== B-cell linker protein (BLNK), Homo sapiens [Q8WV28] ==

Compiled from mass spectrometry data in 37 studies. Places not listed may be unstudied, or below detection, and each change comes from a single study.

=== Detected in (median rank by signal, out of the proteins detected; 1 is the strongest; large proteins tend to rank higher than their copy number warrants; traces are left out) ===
  HMy2.C1R cells — no. 2000 of 7700 (1 study)
  OCI-Ly1 cells — no. 2200 of 7900 (1 study)
  JeKo-1 cells — no. 2200 of 5500 (1 study)
  NALM-6 cells — no. 3000 of 8100 (1 study)
  Ramos cells — no. 2700 of 5500 (4 studies, 2300 to 4200)
  esophagus — no. 2900 of 6000 (1 study)
  bone marrow plasma cells — no. 2900 of 5900 (1 study)
  tonsil — no. 2800 of 5000 (1 study)
  LP-1 cells — no. 3600 of 8100 (1 study)
  SD-1 cells — no. 3400 of 5700 (1 study)
  iPSC-derived macrophages — no. 3800 of 7200 (2 studies, 3100 to 4600)
  MM.1S cells — no. 4100 of 7600 (2 studies, 3900 to 4300)
  RPMI 8226 cells — no. 3300 of 4900 (1 study)
  Burkitt lymphoma tumor — no. 3400 of 4900 (1 study)
  microglia — no. 4300 of 7200 (1 study)
  iPSC-derived microglia — no. 4200 of 6500 (1 study)
  RC-K8 cells — no. 4700 of 7800 (1 study)
  OPM-2 cells — no. 5500 of 8100 (1 study)
  head and neck squamous cell carcinoma tumor — no. 6400 of 9200 (1 study)

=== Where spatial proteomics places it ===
  cytosol — NCI-H1568 cells

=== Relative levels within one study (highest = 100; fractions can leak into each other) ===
  haematopoietic and lymphoid cancer cell lines 100, urinary tract cancer cells 9, prostate cancer cell lines 9, large intestine cancer cell lines 9, down to autonomic ganglia cancer cell lines 3
  HCC1187 cells 100, SK-BR-3 cells 68, HCC70 cells 43, LCC2 cells 37, down to HCC1937 cells 21
  T47D cells 100, HCC1419 cells 27, MDA-MB-157 cells 21, SUM149PT cells 16, down to HCC38 cells 14
  SUM185PE cells 100, MDA-MB-453 cells 76, MDA-MB-468 cells 37, MDA-MB-231 cells 33, down to BT-549 cells 27
  SH-4 cells 100, SK-MEL-1 cells 84, RPMI-7951 cells 76, SK-MEL-3 cells 44, down to G-361 cells 17
  SUP-B15 cells 100, MHH-CALL-3 cells 90, COG-LL-402h cells 80, COG-LL-319h cells 78, down to COG-LL-394h cells 12

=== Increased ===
  human induced pluripotent stem cells differentiated into keratinocytes in culture | passage 0 vs day 17 of differentiation | 1.6-fold (n=5)
  human MCF7 breast cancer cells | long-term estrogen-deprived (LTED) cells in their own estrogen-free medium vs parental cells in normal medium | quantified only in LTED (n=3)
  human MM.1S multiple myeloma cells | pomalidomide (24 h) vs DMSO | 1.7-fold (n=2)
  human MM.1S multiple myeloma cells | YKL-06-102 (24 h) vs DMSO | 1.9-fold (n=2)
  human OCI-Ly18 diffuse large B cell lymphoma cells | EZH2 inhibitor vs DMSO | 1.8-fold (n=4)
  human OCI-Ly18 diffuse large B cell lymphoma cells | DOT1L inhibitor plus EZH2 inhibitor vs DMSO | 2.2-fold (n=4)

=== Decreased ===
  primary B cells isolated from human peripheral blood and cultured | EBV infection (4 days) vs uninfected | 1.6-fold (n=3)
  primary B cells isolated from human peripheral blood and cultured | EBV infection (7 days) vs uninfected | 1.5-fold (n=3)
  primary B cells isolated from human peripheral blood and cultured | EBV infection (14 days) vs uninfected | 1.5-fold (n=3)
  primary B cells isolated from human peripheral blood and cultured | EBV infection (28 days) vs uninfected | 1.4-fold (n=3)
  chromatin fraction of human BLaER1 cells | 24 h after induction vs uninduced, both DMSO vehicle | quantified only in 0 h DMSO (n=3)
  human Calu-3 lung adenocarcinoma cells | alpha variant SARS-CoV-2 (7 days) vs not infected | 1.3-fold (n=3)
  human iPSC-derived macrophages (KOLF2 line) differentiated in culture | LPS (24 h) vs unstimulated | 1.9-fold (n=3)
  human JeKo-1 mantle cell lymphoma cells with CRISPR activation | CTL019 CAR-T cells (3 days) vs no CAR-T cells, non-targeting control | 1.8-fold (n=3)
  human MM1.S multiple myeloma cells | dexamethasone plus spironolactone 10 µM vs solvent control | 1.7-fold (n=4)

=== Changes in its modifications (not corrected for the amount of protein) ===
  S124 phosphorylation (Q8WV28): human BL-2 Burkitt lymphoma cells | 30 min anti-IgM stimulation vs unstimulated, both with DMSO solvent | 2.1-fold higher (n=2)
  S125 phosphorylation (Q8WV28): human BL-2 Burkitt lymphoma cells | 30 min anti-IgM stimulation vs unstimulated, both with DMSO solvent | 2.2-fold higher (n=2)
  S129 phosphorylation (Q8WV28): human BL-2 Burkitt lymphoma cells | 30 min anti-IgM stimulation vs unstimulated, both with DMSO solvent | 1.4-fold higher (n=2)
  S144 phosphorylation (Q8WV28): human BL-2 Burkitt lymphoma cells | 30 min anti-IgM stimulation vs unstimulated, both with DMSO solvent | 3.1-fold higher (n=2)
  S219 phosphorylation (Q8WV28): human BL-2 Burkitt lymphoma cells | 30 min anti-IgM stimulation vs unstimulated, both with DMSO solvent | 1.8-fold higher (n=2)
  S229 phosphorylation (Q8WV28): human BL-2 Burkitt lymphoma cells | 30 min anti-IgM stimulation vs unstimulated, both with DMSO solvent | 3.1-fold higher (n=2)
  T135 phosphorylation (Q8WV28): human BL-2 Burkitt lymphoma cells | 30 min anti-IgM stimulation vs unstimulated, both with DMSO solvent | 4.5-fold higher (n=2)
  T150 phosphorylation (Q8WV28): human BL-2 Burkitt lymphoma cells | 30 min anti-IgM stimulation vs unstimulated, both with DMSO solvent | 1.9-fold higher (n=2)
  T152 phosphorylation (Q8WV28): human BL-2 Burkitt lymphoma cells | 30 min anti-IgM stimulation vs unstimulated, both with DMSO solvent | 2.5-fold higher (n=2)
  Y178 tyrosine phosphorylation (Q8WV28): human HBL1 B-cell lymphoma cells | CSK inhibitor (120 min) vs DMSO | 2.4-fold lower (n=3)
  Y189 tyrosine phosphorylation (Q8WV28): human HBL1 B-cell lymphoma cells | CSK inhibitor (120 min) vs DMSO | 2.5-fold lower (n=3)